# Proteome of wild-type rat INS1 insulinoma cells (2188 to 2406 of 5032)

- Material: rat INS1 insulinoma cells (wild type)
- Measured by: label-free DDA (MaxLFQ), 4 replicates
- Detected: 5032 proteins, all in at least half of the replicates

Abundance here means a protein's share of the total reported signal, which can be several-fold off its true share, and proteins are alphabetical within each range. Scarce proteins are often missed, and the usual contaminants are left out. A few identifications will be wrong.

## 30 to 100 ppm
- A0A0G2JTH1
- A0A0G2K7N7
- Aar2
- Abcb7
- Abhd12
- Acbd5
- Acot2/Acot1
- Ada
- Ahsa2
- Ankh
- Arl8b
- Ascc3
- Asl
- Atp6ap2
- Atp9a
- Birc6
- Brd2
- Btaf1
- C3h9orf78
- Capns1
- Cbx8
- Ccdc186
- Cd81
- Cdca8
- Cdk5
- Cenpf
- Cers2
- Champ1
- Chmp1b2
- Clta
- Cox6c2
- Cpsf1
- Csnk1e
- Cstf3
- Ctc1
- Cwc27
- Cyb5r1
- Cyp4a12
- Dars2
- Dbt
- Ddah2
- Ddrgk1
- Dhcr7
- Dhx16
- Dnajc10
- Dnajc6
- Dpf2
- Ecd
- Efcab14
- Eif1ad
- Ep400
- Ergic1
- Exoc4
- Faf1
- Fcho2
- Frg1
- Gabarap
- Gbp7
- Gna11
- Gnai3
- Gnl3l
- Golga1
- Gosr1
- Gpc4
- Grhpr
- Grn
- Gstm7
- Gtf2e1
- Gyg1
- Hax1
- Heatr3
- Hibadh
- Hm13
- Hmgn3
- Hpf1
- Hspa14
- Htatip2
- Ifi47
- Ikbkg
- Incenp
- Ints1
- Ist1
- Itsn2
- Jmjd6
- Kdm3b
- Kif2c
- Lamp2
- Ldhb
- Lsm14a
- Lxn
- Mapk8ip3
- Mdn1
- Mettl16
- Mms19
- Mpc2
- Mphosph10
- Mrpl30
- Mrpl47
- Mrpl9
- Mrps26
- Mrps27
- Msi2
- Mtch1
- Mtx1
- Myo5a
- Nabp2
- Ncstn
- Ndc1
- Ndufa13
- Nelfe
- Nifk
- Nit1
- Nkap
- Nol9
- Nsun5
- Nubp1
- Nudt1
- Nup62
- Odr4
- Optn
- Otud6b
- Paf1
- Pak3
- Pals2
- Pcnp
- Pde2a
- Pelp1
- Pgpep1
- Pgrmc2
- Phldb2
- Pigs
- Plcb4
- Pnpla6
- Pola2
- Ppif
- Ppil1
- Ppil2
- Ppp1cb
- Ppp4c
- Prdx6
- Prim2
- Prpf38a
- Prrc1
- Psmb3
- Ptbp2
- Pter
- Ptges2
- Ptgr2
- Ptk2b
- Rab39a
- Rab5a
- Rabl6
- Rala
- Ralgapa2
- Rap1gap
- Rbbp9
- Rbfox2
- Rbm19
- Rela
- Rida
- Rprd2
- Rrp15
- Rrp9
- Rtn3
- Rtraf
- Sap30bp
- Sbno1
- Sco1
- Sec24b
- Sec62
- Sirt5
- Slc12a9
- Slc25a22
- Slc4a2
- Slc7a2
- Smarcb1
- Smarcd2
- Snap29
- Spart
- Spast
- Srfbp1
- Ssr1
- Ssr3
- Stag2
- Stam
- Stmn3
- Strn3
- Strn4
- Surf6
- Syde2
- Sympk
- Tatdn1
- Tbc1d13
- Tfip11
- Tgm2
- Tmco1
- Tmed2
- Tmem43
- Tom1
- Tor1aip2
- Trmt10c
- Tsg101
- Ttyh3
- Tubgcp3
- Txlng
- Vps52
- Washc1
- Washc4
- Washc5
- Wasl
- Wdr46
- Wdr75
- Wnk1
- Wrnip1
- Xpo5
- Ythdf1
- Zc3h14
- Zfp512
- Zw10